**Os04g0398300 protein (Os04g0398300) in Oryza sativa [Q0JDK3]**

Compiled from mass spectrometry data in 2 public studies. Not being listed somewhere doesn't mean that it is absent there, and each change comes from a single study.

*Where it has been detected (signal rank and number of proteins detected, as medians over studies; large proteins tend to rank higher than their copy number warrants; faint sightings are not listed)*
- seedling: #550 of 4200 (1 study)
- shoot: #670 of 4300 (1 study)
- shoot (Oryza sativa with Rhizoctonia solani): #700 of 4300 (1 study)

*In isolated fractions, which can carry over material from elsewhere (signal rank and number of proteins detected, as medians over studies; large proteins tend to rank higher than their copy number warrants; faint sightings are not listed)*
- shoot, extracellular vesicles: #1100 of 3900 (1 study)